Title: Matn2 Matrilin-2, Mus musculus [O08746]

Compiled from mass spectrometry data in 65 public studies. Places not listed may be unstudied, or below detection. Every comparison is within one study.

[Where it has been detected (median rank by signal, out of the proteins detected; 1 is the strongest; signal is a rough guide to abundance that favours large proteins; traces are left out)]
- lung fibroblasts	rank 870 of 7100 (1 study)
- NCU10K cells	rank 1100 of 3600 (1 study)
- tendon	rank 1000 of 3000 (2 studies, 250 to 1700)
- dorsal root ganglion	rank 1900 of 7900 (3 studies, 1900 to 2100)
- sciatic nerve	rank 1700 of 6400 (5 studies, 400 to 2100)
- nucleus pulposus	rank 1500 of 4300 (1 study)
- skin fibroblasts	rank 1700 of 5400 (1 study)
- superior mesenteric artery	rank 1300 of 2400 (1 study)
- ear dermis	rank 1200 of 2000 (1 study)
- forepaw	rank 1600 of 3500 (1 study)
- cerebrospinal fluid	rank 1500 of 2200 (3 studies, 1200 to 1800)
- paw skin	rank 2800 of 6900 (2 studies, 2400 to 3100)
- skin	rank 2500 of 5500 (2 studies, 1200 to 3800)
- thoracic aorta	rank 3200 of 7900 (1 study)
- back skin	rank 2200 of 3600 (1 study)
- stomach	rank 3400 of 7700 (2 studies, 2900 to 3800)
- skeletal muscle	rank 3200 of 6500 (3 studies, 2200 to 5200)
- splenic red pulp macrophages	rank 3200 of 6400 (1 study)
- large intestine	rank 3600 of 7300 (1 study)
- gastruloids	rank 2800 of 4400 (1 study)
- brown adipose tissue	rank 3100 of 4700 (1 study)
- heart left ventricle	rank 3300 of 5100 (1 study)
- colon	rank 4200 of 8200 (4 studies, 2800 to 5000)
- colon epithelial cells	rank 4200 of 7700 (1 study)
- heart	rank 3500 of 5300 (2 studies, 2300 to 4800)
- ovary	rank 4000 of 6900 (2 studies, 3200 to 4900)
- diaphragm	rank 3800 of 6100 (1 study)
- fibroblasts	rank 4700 of 7900 (1 study)
- jejunum	rank 4800 of 7600 (2 studies, 3700 to 5800)
- tenocytes	rank 4300 of 6200 (1 study)
- kidney	rank 5500 of 9200 (2 studies, 5100 to 6000)
- CD8+ T cells	rank 5400 of 7700 (1 study)
- visceral adipose tissue	rank 5900 of 8700 (1 study)

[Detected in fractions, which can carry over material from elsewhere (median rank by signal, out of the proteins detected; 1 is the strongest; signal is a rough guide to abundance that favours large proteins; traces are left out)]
- MC38 cells, culture medium	rank 53 of 1800 (1 study)
- MC3T3-E1 osteoblasts, extracellular vesicles	rank 59 of 650 (1 study)
- tail tendon, soluble fraction	rank 130 of 2600 (1 study)
- SCLC cells, extracellular vesicles	rank 140 of 2300 (1 study)
- dermal microvascular endothelial cells, extracellular vesicles	rank 190 of 3300 (1 study)
- dermal fibroblasts, extracellular matrix	rank 63 of 250 (1 study)
- tail tendon, high salt/SDS extract	rank 140 of 1100 (1 study)
- Melan-a cells, culture medium	rank 220 of 850 (1 study)
- brain endothelial cells, culture medium	rank 340 of 2000 (1 study)
- Tm1 cells, culture medium	rank 240 of 940 (1 study)
- embryonic fibroblasts, culture medium	rank 420 of 2300 (2 studies, 310 to 530)
- pancreatic cancer cells, culture medium	rank 630 of 2800 (1 study)
- astrocytes, culture medium	rank 780 of 3400 (1 study)

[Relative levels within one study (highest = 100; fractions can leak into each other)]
- dorsal root ganglion 100, sciatic nerve 97, paw skin 48
- fractions of 4T1 cells: motile vesicles 100, 2800 g pellet 44, small extracellular vesicles 13, large extracellular vesicles 13

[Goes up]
- low-quality vs standard-quality feeder layer, medium at 6 h, in conditioned medium of lethally irradiated mouse 3T3-J2 fibroblast feeder cells: 2× (n=3)
- low-quality vs standard-quality feeder layer, medium at 16 h, in conditioned medium of lethally irradiated mouse 3T3-J2 fibroblast feeder cells: 4.4× (n=3)
- trametinib plus nintedanib (3 days) vs untreated, in secreted proteins in concentrated culture supernatant of mouse 9091 pancreatic cancer cells: 1.7× (n=3)
- trametinib plus nintedanib (7 days) vs untreated, in secreted proteins in concentrated culture supernatant of mouse 9091 pancreatic cancer cells: 2.1× (n=3)
- high-fat diet vs normal chow diet, in aorta arch of adult male Ldlr-/- mice: quantified only in High-fat diet (n=5)
- mTOR inhibitor (2 days) vs normal E4.5, in single pre-implantation mouse embryos: 4.2× (n=5)
- CYLD-deficient vs wild-type, day 3 of reprogramming, in mouse embryonic fibroblasts and early iPSC colonies during reprogramming with Yamanaka factors: 1.9× (n=3)
- Fbn1 G234D/G234D homozygous mutant vs wild type, in secretome of cultured mouse dermal fibroblasts: 1.7× (n=3)
- liver-specific Uox knockout vs control, in kidney of mice with hepatocyte-specific Uox deletion and control mice: 2.6× (n=6)
- spared nerve injury vs sham surgery, 14 days after, in sciatic nerve of 4-week-old female mice: 1.6× (n=5)
- smooth muscle-specific LRP1 knockout vs wild type, in superior mesenteric artery of 14-week-old mice: 2.7× (n=4)

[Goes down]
- medium from Atg7 knockout adipocytes vs medium from wild type adipocytes, both on high-fat diet, in medium conditioned for 24 h by gonadal white adipose tissue adipocytes from high-fat-diet-fed mice: 2.1× (n=4)
- wild-type Citrobacter rodentium infection vs uninfected, in intestinal epithelial cells isolated from the colon of mice: 1.7× (n=2)
- 4 weeks vs 1 week of age, in kidney of C57BL/6J mice: quantified only in 1 week (n=10)
- 14-week-old vs 4-week-old females, in sciatic nerve of C57BL/6J mice: 1.5× (n=3)
- imiquimod with vehicle gel vs vehicle gel only, in back skin of adult mice: 1.9× (n=6)

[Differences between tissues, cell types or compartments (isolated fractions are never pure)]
- MoVes vs small EVs, in extracellular vesicles from mouse 4T1 breast cancer cells: 7.8× higher (n=3)
- MoVes vs large EVs, in extracellular vesicles from mouse 4T1 breast cancer cells: 6.5× higher (n=3)
- dorsal spinal cord vs dorsal root ganglia, in Mus musculus: quantified only in DRG (n=6)
- tendon vs central muscle, in soleus muscle of mice, dissected into parts: quantified only in tendon (n=4)
- tendon vs muscle-tendon junction, in soleus muscle of mice, dissected into parts: 10× higher (n=4)